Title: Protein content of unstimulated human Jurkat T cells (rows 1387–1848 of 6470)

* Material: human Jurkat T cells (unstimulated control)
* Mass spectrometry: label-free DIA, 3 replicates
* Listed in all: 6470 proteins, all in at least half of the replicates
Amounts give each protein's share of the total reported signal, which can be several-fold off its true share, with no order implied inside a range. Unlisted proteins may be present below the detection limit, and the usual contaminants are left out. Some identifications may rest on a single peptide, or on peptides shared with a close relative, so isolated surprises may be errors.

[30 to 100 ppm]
gene	protein
AAMP	Angio-associated migratory cell protein
AARSD1	Alanyl-tRNA editing protein Aarsd1
ABHD10	Palmitoyl-protein thioesterase ABHD10, mitochondrial
ACAA1	3-ketoacyl-CoA thiolase, peroxisomal
ACAA2	3-ketoacyl-CoA thiolase, mitochondrial
ACAD9	Complex I assembly factor ACAD9, mitochondrial
ACAP1	Arf-GAP with coiled-coil, ANK repeat and PH domain-containing protein 1
ACOT13	Acyl-coenzyme A thioesterase 13
ACSF3	Malonate--CoA ligase ACSF3, mitochondrial
ADI1	Acireductone dioxygenase
ADISSP	Adipose-secreted signaling protein
ADK	Adenosine kinase
AGK	Acylglycerol kinase, mitochondrial
AHCYL1/AHCYL2	S-adenosylhomocysteine hydrolase-like protein 1
AIMP2	Aminoacyl tRNA synthase complex-interacting multifunctional protein 2
AK6	Adenylate kinase isoenzyme 6
ALDH18A1	Delta-1-pyrroline-5-carboxylate synthase
ANKS1B	Ankyrin repeat and sterile alpha motif domain-containing protein 1B
ANXA1	Annexin A1
ANXA11	Annexin A11
ANXA7	Annexin A7
AP1B1	AP-1 complex subunit beta-1
AP1G1	AP-1 complex subunit gamma-1
AP2A1	AP-2 complex subunit alpha-1
AP2A2/AP2A1	AP-2 complex subunit alpha-2
AP2M1	AP-2 complex subunit mu
APIP	Methylthioribulose-1-phosphate dehydratase
APMAP	Adipocyte plasma membrane-associated protein
APPL1	DCC-interacting protein 13-alpha
AQR/RRP12	RNA helicase aquarius
ARFIP1	Arfaptin-1
ARHGAP15/ARHGAP9	Rho GTPase-activating protein 15
ARHGAP25	Rho GTPase-activating protein 25
ARID1A	AT-rich interactive domain-containing protein 1A
ARL3	ADP-ribosylation factor-like protein 3
ARL8A/ARL8B	ADP-ribosylation factor-like protein 8A
ARPC5L	Actin-related protein 2/3 complex subunit 5-like protein
ARRB2	Beta-arrestin-2
ATP2A3	Sarcoplasmic/endoplasmic reticulum calcium ATPase 3
ATP2B4	Plasma membrane calcium-transporting ATPase 4
ATP6V0D1	V-type proton ATPase subunit d 1
ATP6V1E1	V-type proton ATPase subunit E 1
BAZ1B	Tyrosine-protein kinase BAZ1B
BDH2	Dehydrogenase/reductase SDR family member 6
BLVRB	Flavin reductase (NADPH)
BPTF	Nucleosome-remodeling factor subunit BPTF
BRIX1	Ribosome biogenesis protein BRX1 homolog
BUD13	BUD13 homolog
CAMK4	Calcium/calmodulin-dependent protein kinase type IV
CAT	Catalase
CCDC12	Coiled-coil domain-containing protein 12
CDC73	Parafibromin
CDK5RAP3	CDK5 regulatory subunit-associated protein 3
CELF1	CUGBP Elav-like family member 1
CFAP20	Cilia- and flagella-associated protein 20
CFAP298	Cilia- and flagella-associated protein 298
CFDP1	Craniofacial development protein 1
CHCHD4	Mitochondrial intermembrane space import and assembly protein 40
CHD3/CHD4	Chromodomain-helicase-DNA-binding protein 3
CHEK1	Serine/threonine-protein kinase Chk1
CHMP4A	Charged multivesicular body protein 4a
CKAP5	Cytoskeleton-associated protein 5
CLINT1	Clathrin interactor 1
CLPB	Mitochondrial disaggregase
CLPP	ATP-dependent Clp protease proteolytic subunit, mitochondrial
CLPX	ATP-dependent clpX-like chaperone, mitochondrial
CLTB	Clathrin light chain B
CMC2	COX assembly mitochondrial protein 2 homolog
CNN2	Calponin-2
CNOT1	CCR4-NOT transcription complex subunit 1
CNOT10	CCR4-NOT transcription complex subunit 10
COLGALT1	Procollagen galactosyltransferase 1
COPE	Coatomer subunit epsilon
COPS5	COP9 signalosome complex subunit 5
COPS7B	COP9 signalosome complex subunit 7b
COPS8	COP9 signalosome complex subunit 8
CPSF1	Cleavage and polyadenylation specificity factor subunit 1
CPSF3	Cleavage and polyadenylation specificity factor subunit 3
CPVL	Probable serine carboxypeptidase CPVL
CREB1/ATF1	Cyclic AMP-responsive element-binding protein 1
CRNKL1	Crooked neck-like protein 1
CTR9	RNA polymerase-associated protein CTR9 homolog
CTSA	Lysosomal protective protein
CUL3	Cullin-3
CUL4A/CUL4B	Cullin-4A
CXorf38	Uncharacterized protein CXorf38
DAP3	Small ribosomal subunit protein mS29
DBNL	Drebrin-like protein
DCAF7	DDB1- and CUL4-associated factor 7
DCK	Deoxycytidine kinase
DCPS	m7GpppX diphosphatase
DCXR	L-xylulose reductase
DDI2	Protein DDI1 homolog 2
DDRGK1	DDRGK domain-containing protein 1
DDX27	Probable ATP-dependent RNA helicase DDX27
DDX42	ATP-dependent RNA helicase DDX42
DDX47	Probable ATP-dependent RNA helicase DDX47
DECR1	2,4-dienoyl-CoA reductase [(3E)-enoyl-CoA-producing], mitochondrial
DERL1	Derlin-1
DFFA	DNA fragmentation factor subunit alpha
DHFR	Dihydrofolate reductase
DHPS	Deoxyhypusine synthase
DHX16	Pre-mRNA-splicing factor ATP-dependent RNA helicase DHX16
DHX30	ATP-dependent RNA helicase DHX30
DIABLO	Diablo IAP-binding mitochondrial protein
DIAPH1	Protein diaphanous homolog 1
DIS3	Exosome complex exonuclease RRP44
DNAI7/DEF6	Dynein axonemal intermediate chain 7
DNAJA3	DnaJ homolog subfamily A member 3, mitochondrial
DNAJB12	DnaJ homolog subfamily B member 12
DNAJC2	DnaJ homolog subfamily C member 2
DNASE2	Deoxyribonuclease-2-alpha
DNM1L	Dynamin-1-like protein
DNM2/DNM1	Dynamin-2
DNMT1	DNA (cytosine-5)-methyltransferase 1
DNTTIP2	Deoxynucleotidyltransferase terminal-interacting protein 2
DUS3L	tRNA-dihydrouridine(47) synthase [NAD(P)(+)]-like
DYNC1LI1	Cytoplasmic dynein 1 light intermediate chain 1
EBNA1BP2	Probable rRNA-processing protein EBP2
ECHDC1	Ethylmalonyl-CoA decarboxylase
ECHS1	Enoyl-CoA hydratase, mitochondrial
ECI2	Enoyl-CoA delta isomerase 2
EDC3	Enhancer of mRNA-decapping protein 3
EIF2B1	Translation initiation factor eIF2B subunit alpha
EIF2B3	Translation initiation factor eIF2B subunit gamma
EIF2B5	Translation initiation factor eIF2B subunit epsilon
EIF4G3/EIF4G1	Eukaryotic translation initiation factor 4 gamma 3
EMC2	ER membrane protein complex subunit 2
EMC7	Endoplasmic reticulum membrane protein complex subunit 7
EMC8	ER membrane protein complex subunit 8
EMG1	Ribosomal RNA small subunit methyltransferase NEP1
ENOPH1	Enolase-phosphatase E1
ENSA	Alpha-endosulfine
EPDR1	Mammalian ependymin-related protein 1
ERG28	Ergosterol biosynthetic protein 28 homolog
ERGIC1	Endoplasmic reticulum-Golgi intermediate compartment protein 1
ERLIN1/ERLIN2	Erlin-1
ERO1A	ERO1-like protein alpha
ETHE1	Persulfide dioxygenase ETHE1, mitochondrial
ETS1	Protein C-ets-1
ETV6	Transcription factor ETV6
EXOSC1	Exosome complex component CSL4
EXOSC4	Exosome complex component RRP41
EXOSC5	Exosome complex component RRP46
EXOSC6	Exosome complex component MTR3
FADS2	Acyl-CoA 6-desaturase
FAF2	FAS-associated factor 2
FAM136A	Protein FAM136A
FBLL1/FBL	RNA 2'-O-methyltransferase FBLL1
FIS1	Mitochondrial fission 1 protein
FKBP8	Peptidyl-prolyl cis-trans isomerase FKBP8
FNBP1	Formin-binding protein 1
FTO	Alpha-ketoglutarate-dependent dioxygenase FTO
FYB1	FYN-binding protein 1
G3BP2	Ras GTPase-activating protein-binding protein 2
GAPVD1	GTPase-activating protein and VPS9 domain-containing protein 1
GCLM	Glutamate--cysteine ligase regulatory subunit
GCN1	Stalled ribosome sensor GCN1
GCSH	Glycine cleavage system H protein, mitochondrial
GGH	Gamma-glutamyl hydrolase
GIMAP1	GTPase IMAP family member 1
GINS1	DNA replication complex GINS protein PSF1
GLUL	Glutamine synthetase
GMDS	GDP-mannose 4,6 dehydratase
GNAI3	Guanine nucleotide-binding protein G(i) subunit alpha-3
GNG2	Guanine nucleotide-binding protein G(I)/G(S)/G(O) subunit gamma-2
GRK2	Beta-adrenergic receptor kinase 1
GSK3B	Glycogen synthase kinase-3 beta
GSS	Glutathione synthetase
GSTM3/GSTM2	Glutathione S-transferase Mu 3
GTF2F2	General transcription factor IIF subunit 2
HDAC2	Histone deacetylase 2
HDHD2	Haloacid dehalogenase-like hydrolase domain-containing protein 2
HEATR1	HEAT repeat-containing protein 1
HEBP2	Heme-binding protein 2
HEXA	Beta-hexosaminidase subunit alpha
HEXB	Beta-hexosaminidase subunit beta
HGH1	Protein HGH1 homolog
HK1	Hexokinase-1
HLTF	Helicase-like transcription factor
HMGN5	High mobility group nucleosome-binding domain-containing protein 5
HNRNPH2	Heterogeneous nuclear ribonucleoprotein H2
HSP90AB2P	Putative heat shock protein HSP 90-beta 2
HUWE1	E3 ubiquitin-protein ligase HUWE1
IARS2	Isoleucine--tRNA ligase, mitochondrial
ICAM2	Intercellular adhesion molecule 2
IDE	Insulin-degrading enzyme
IGF2BP1	Insulin-like growth factor 2 mRNA-binding protein 1
IK	Protein Red
IKZF2	Zinc finger protein Helios
IMP4	U3 small nucleolar ribonucleoprotein protein IMP4
IPO8/IPO7	Importin-8
IPO9	Importin-9
ITGB2	Integrin beta-2
ITPA	Inosine triphosphate pyrophosphatase
IWS1	Protein IWS1 homolog
JAM3	Junctional adhesion molecule C
KCNAB2	Voltage-gated potassium channel subunit beta-2
KIF11	Kinesin-like protein KIF11
KLC1/KLC2/KLC4	Kinesin light chain 1
KNSTRN	Small kinetochore-associated protein
KPNA3	Importin subunit alpha-4
KPNA4	Importin subunit alpha-3
LAGE3	EKC/KEOPS complex subunit LAGE3
LAMTOR5	Ragulator complex protein LAMTOR5
LIG1	DNA ligase 1
LNPEP	Leucyl-cystinyl aminopeptidase
LRRFIP1	Leucine-rich repeat flightless-interacting protein 1
LSM1	U6 snRNA-associated Sm-like protein LSm1
LSM12	Protein LSM12
LUC7L3	Luc7-like protein 3
LYSMD2	LysM and putative peptidoglycan-binding domain-containing protein 2
MAFG/MAFK/MAFF	Transcription factor MafG
MAGT1	Dolichyl-diphosphooligosaccharide--protein glycosyltransferase subunit MAGT1
MAPK14	Mitogen-activated protein kinase 14
MAPK3	Mitogen-activated protein kinase 3
MAPRE2	Microtubule-associated protein RP/EB family member 2
MAX	Protein max
MBLAC2	Acyl-coenzyme A thioesterase MBLAC2
MDP1	Magnesium-dependent phosphatase 1
METAP1	Methionine aminopeptidase 1
MIX23	Protein MIX23
MLEC	Malectin
MOB4	MOB-like protein phocein
MORF4L2	Mortality factor 4-like protein 2
MOV10	Helicase MOV-10
MRPL12	Large ribosomal subunit protein bL12m
MRPL46	Large ribosomal subunit protein mL46
MRPS18B	Small ribosomal subunit protein mS40
MRPS2	Small ribosomal subunit protein uS2m
MRPS23	Small ribosomal subunit protein mS23
MRPS24	Small ribosomal subunit protein uS3m
MRPS34	Small ribosomal subunit protein mS34
MRPS5	Small ribosomal subunit protein uS5m
MRPS6	Small ribosomal subunit protein bS6m
MT-ATP6	ATP synthase F(0) complex subunit a
MTA1/MTA3	Metastasis-associated protein MTA1
MTCH2	Mitochondrial carrier homolog 2
MVD	Diphosphomevalonate decarboxylase
MYEF2	Myelin expression factor 2
MYO18A	Unconventional myosin-XVIIIa
NAA50	N-alpha-acetyltransferase 50
NAGK	N-acetyl-D-glucosamine kinase
NAPA	Alpha-soluble NSF attachment protein
NCAPG	Condensin complex subunit 3
NCAPH	Condensin complex subunit 2
NCBP2	Nuclear cap-binding protein subunit 2
NCKAP1L/NCKAP1	Nck-associated protein 1-like
NCOA5	Nuclear receptor coactivator 5
NCSTN	Nicastrin
NDUFA2	NADH dehydrogenase [ubiquinone] 1 alpha subcomplex subunit 2
NDUFB1	NADH dehydrogenase [ubiquinone] 1 beta subcomplex subunit 1
NDUFB11	NADH dehydrogenase [ubiquinone] 1 beta subcomplex subunit 11, mitochondrial
NDUFS2	NADH dehydrogenase [ubiquinone] iron-sulfur protein 2, mitochondrial
NDUFS8	NADH dehydrogenase [ubiquinone] iron-sulfur protein 8, mitochondrial
NDUFV2	NADH dehydrogenase [ubiquinone] flavoprotein 2, mitochondrial
NECAP2	Adaptin ear-binding coat-associated protein 2
NEK7	Serine/threonine-protein kinase Nek7
NENF	Neudesin
NFYC	Nuclear transcription factor Y subunit gamma
NHLRC2	NHL repeat-containing protein 2
NIPSNAP1	Protein NipSnap homolog 1
NIPSNAP2	Protein NipSnap homolog 2
NIT1	Deaminated glutathione amidase
NLRC3	NLR family CARD domain-containing protein 3
NMT1	Glycylpeptide N-tetradecanoyltransferase 1
NOB1	RNA-binding protein NOB1
NOC4L	Nucleolar complex protein 4 homolog
NOMO1	BOS complex subunit NOMO1
NOP10	H/ACA ribonucleoprotein complex subunit 3
NOP16	Nucleolar protein 16
NOP2	28S rRNA (cytosine(4447)-C(5))-methyltransferase
NPLOC4	Nuclear protein localization protein 4 homolog
NRAS/KRAS	GTPase NRas
NSDHL	Sterol-4-alpha-carboxylate 3-dehydrogenase, decarboxylating
NUDT1	Oxidized purine nucleoside triphosphate hydrolase
NUDT21	Cleavage and polyadenylation specificity factor subunit 5
NUDT3	Diphosphoinositol polyphosphate phosphohydrolase 1
NUP133	Nuclear pore complex protein Nup133
NUP153	Nuclear pore complex protein Nup153
NUP214	Nuclear pore complex protein Nup214
NUP37	Nucleoporin Nup37
NUP62	Nuclear pore glycoprotein p62
NUP98	Nuclear pore complex protein Nup98-Nup96
OCIAD2	OCIA domain-containing protein 2
OSGEP	tRNA N6-adenosine threonylcarbamoyltransferase
OSTC	Oligosaccharyltransferase complex subunit OSTC
PAF1	RNA polymerase II-associated factor 1 homolog
PALM2AKAP2	PALM2-AKAP2 fusion protein
PAPSS1	Bifunctional 3'-phosphoadenosine 5'-phosphosulfate synthase 1
PCF11	Pre-mRNA cleavage complex 2 protein Pcf11
PCYT2	Ethanolamine-phosphate cytidylyltransferase
PDAP1	28 kDa heat- and acid-stable phosphoprotein
PDE12	2',5'-phosphodiesterase 12
PDS5A	Sister chromatid cohesion protein PDS5 homolog A
PDS5B	Sister chromatid cohesion protein PDS5 homolog B
PELO	Protein pelota homolog
PEPD	Xaa-Pro dipeptidase
PFDN4	Prefoldin subunit 4
PFKM/PFKL/PFKP	ATP-dependent 6-phosphofructokinase, muscle type
PGRMC2	Membrane-associated progesterone receptor component 2
PHF6	PHD finger protein 6
PIP4K2A	Phosphatidylinositol 5-phosphate 4-kinase type-2 alpha
PITPNA	Phosphatidylinositol transfer protein alpha isoform
PLAA	Phospholipase A-2-activating protein
PLCG1	1-phosphatidylinositol 4,5-bisphosphate phosphodiesterase gamma-1
PMM2	Phosphomannomutase 2
PNO1	RNA-binding protein PNO1
POLA1	DNA polymerase alpha catalytic subunit
POLD2	DNA polymerase delta subunit 2
POLDIP3	Polymerase delta-interacting protein 3
POLR1C	DNA-directed RNA polymerases I and III subunit RPAC1
POLR2B	DNA-directed RNA polymerase II subunit RPB2
POLR2C	DNA-directed RNA polymerase II subunit RPB3
POLR2K	DNA-directed RNA polymerases I, II, and III subunit RPABC4
POMP	Proteasome maturation protein
POR	NADPH--cytochrome P450 reductase
POTEF/POTEE	POTE ankyrin domain family member F
PPCS	Phosphopantothenate--cysteine ligase
PPIF	Peptidyl-prolyl cis-trans isomerase F, mitochondrial
PPIG	Peptidyl-prolyl cis-trans isomerase G
PPIL4	Peptidyl-prolyl cis-trans isomerase-like 4
PPM1F	Protein phosphatase 1F
PPME1	Protein phosphatase methylesterase 1
PPP1R14B	Protein phosphatase 1 regulatory subunit 14B
PPP2R1B	Serine/threonine-protein phosphatase 2A 65 kDa regulatory subunit A beta isoform
PPP5C	Serine/threonine-protein phosphatase 5
PPP6C	Serine/threonine-protein phosphatase 6 catalytic subunit
PPP6R1	Serine/threonine-protein phosphatase 6 regulatory subunit 1
PRCP	Lysosomal Pro-X carboxypeptidase
PREB	Guanine nucleotide-exchange factor SEC12
PRKAR1A/PRKAR1B	cAMP-dependent protein kinase type I-alpha regulatory subunit
PRKAR2A	cAMP-dependent protein kinase type II-alpha regulatory subunit
PRPF3	U4/U6 small nuclear ribonucleoprotein Prp3
PRPF4	U4/U6 small nuclear ribonucleoprotein Prp4
PRPF40A	Pre-mRNA-processing factor 40 homolog A
PSMB9	Proteasome subunit beta type-9
PTPN11	Tyrosine-protein phosphatase non-receptor type 11
PTPN6	Tyrosine-protein phosphatase non-receptor type 6
PTTG1IP	Pituitary tumor-transforming gene 1 protein-interacting protein
PUM1/PUM2	Pumilio homolog 1
PUS7	Pseudouridylate synthase 7 homolog
RAB27A	Ras-related protein Rab-27A
RAB2A	Ras-related protein Rab-2A
RABGGTA	Geranylgeranyl transferase type-2 subunit alpha
RAD21	Double-strand-break repair protein rad21 homolog
RANBP2/RGPD4	E3 SUMO-protein ligase RanBP2
RBM4	RNA-binding protein 4
RCSD1	CapZ-interacting protein
RECQL	ATP-dependent DNA helicase Q1
REXO2	Oligoribonuclease, mitochondrial
RFT1	Man(5)GlcNAc(2)-PP-dolichol translocation protein RFT1
RIC8A	Chaperone Ric-8A
RNPEP	Aminopeptidase B
ROCK2	Rho-associated protein kinase 2
RPE	Ribulose-phosphate 3-epimerase
RPL36AL	Ribosomal protein eL42-like
RPRD1B	Regulation of nuclear pre-mRNA domain-containing protein 1B
RRP1	Ribosomal RNA processing protein 1 homolog A
RUNX1	Runt-related transcription factor 1
SAMM50	Sorting and assembly machinery component 50 homolog
SASH3	SAM and SH3 domain-containing protein 3
SCD	Stearoyl-CoA desaturase
SEC13	Protein SEC13 homolog
SEC31A	Protein transport protein Sec31A
SEC61A1	Protein transport protein Sec61 subunit alpha isoform 1
SEH1L	Nucleoporin SEH1
SERPINB8	Serpin B8
SF3A1	Splicing factor 3A subunit 1
SF3B2	Splicing factor 3B subunit 2
SF3B5	Splicing factor 3B subunit 5
SHMT1	Serine hydroxymethyltransferase, cytosolic
SIN3A	Paired amphipathic helix protein Sin3a
SLC25A4	ADP/ATP translocase 1
SLC35A4	SLC35A4 upstream open reading frame protein
SLK	STE20-like serine/threonine-protein kinase
SMAD3/SMAD2	Mothers against decapentaplegic homolog 3
SMARCC1	SWI/SNF complex subunit SMARCC1
SMARCE1	SWI/SNF-related matrix-associated actin-dependent regulator of chromatin subfamily E member 1
SMC3	Structural maintenance of chromosomes protein 3
SNAP29	Synaptosomal-associated protein 29
SNX1	Sorting nexin-1
SNX2	Sorting nexin-2
SNX27	Sorting nexin-27
SON	Protein SON
SPN	Leukosialin
SPTLC1	Serine palmitoyltransferase 1
SRP54	Signal recognition particle subunit SRP54
SRRM1	Serine/arginine repetitive matrix protein 1
STAU1	Double-stranded RNA-binding protein Staufen homolog 1
STX7	Syntaxin-7
STXBP1	Syntaxin-binding protein 1
SUCLG2	Succinate--CoA ligase [GDP-forming] subunit beta, mitochondrial
SUPT4H1	Transcription elongation factor SPT4
SURF4	Surfeit locus protein 4
SYNGR2	Synaptogyrin-2
SYPL1	Synaptophysin-like protein 1
TAPBP	Tapasin
TBCD	Tubulin-specific chaperone D
TBCE/CHTF18	Tubulin-specific chaperone E
TBL1XR1	F-box-like/WD repeat-containing protein TBL1XR1
TBL3	Transducin beta-like protein 3
TFAM	Transcription factor A, mitochondrial
TFDP1	Transcription factor Dp-1
THEM6	Protein THEM6
THOC1	THO complex subunit 1
THOC3	THO complex subunit 3
THOC5	THO complex subunit 5
TIMM13	Mitochondrial import inner membrane translocase subunit Tim13
TMA16	Translation machinery-associated protein 16
TMCO1	Calcium load-activated calcium channel
TMEM205	Transmembrane protein 205
TMEM230	Transmembrane protein 230
TMOD3	Tropomodulin-3
TMX3	Protein disulfide-isomerase TMX3
TNPO3	Transportin-3
TOMM5	Mitochondrial import receptor subunit TOM5 homolog
TOMM7	Mitochondrial import receptor subunit TOM7 homolog
TRBC1	T cell receptor beta constant 1
TRMT10C	tRNA methyltransferase 10 homolog C
TSFM	Elongation factor Ts, mitochondrial
TSG101	Tumor susceptibility gene 101 protein
TTC9C	Tetratricopeptide repeat protein 9C
UBA3	NEDD8-activating enzyme E1 catalytic subunit
UBAP2L	Ubiquitin-associated protein 2-like
UBE2S	Ubiquitin-conjugating enzyme E2 S
UBE3A	Ubiquitin-protein ligase E3A
UBL4A	Ubiquitin-like protein 4A
UBR4	E3 ubiquitin-protein ligase UBR4
UBR7	Putative E3 ubiquitin-protein ligase UBR7
UBXN1	UBX domain-containing protein 1
UBXN7	UBX domain-containing protein 7
UFM1	Ubiquitin-fold modifier 1
UGGT1	UDP-glucose:glycoprotein glucosyltransferase 1
UMPS	Uridine 5'-monophosphate synthase
UNC13D	Protein unc-13 homolog D
UQCRB	Cytochrome b-c1 complex subunit 7
URM1	Ubiquitin-related modifier 1
UROD	Uroporphyrinogen decarboxylase
USP10	Ubiquitin carboxyl-terminal hydrolase 10
USP39	Ubiquitin carboxyl-terminal hydrolase 39
USP9X	Ubiquitin carboxyl-terminal hydrolase 9X
UTP18	U3 small nucleolar RNA-associated protein 18 homolog
UTP4	U3 small nucleolar RNA-associated protein 4 homolog
VAPB	Vesicle-associated membrane protein-associated protein B/C
VAV1	Proto-oncogene vav
VKORC1	Vitamin K epoxide reductase complex subunit 1
VPS36	Vacuolar protein-sorting-associated protein 36
WDHD1	WD repeat and HMG-box DNA-binding protein 1
WDR12	Ribosome biogenesis protein WDR12
WDR17	WD repeat-containing protein 17
WDR36	WD repeat-containing protein 36
WDR5	WD repeat-containing protein 5
WDR70	WD repeat-containing protein 70
WRNIP1	ATPase WRNIP1
XPO5	Exportin-5
YEATS2	YEATS domain-containing protein 2
YY1	Transcriptional repressor protein YY1
YY2/YY1	Transcription factor YY2
ZNF326	DBIRD complex subunit ZNF326
ZNF346	Zinc finger protein 346
ZNRD2	Protein ZNRD2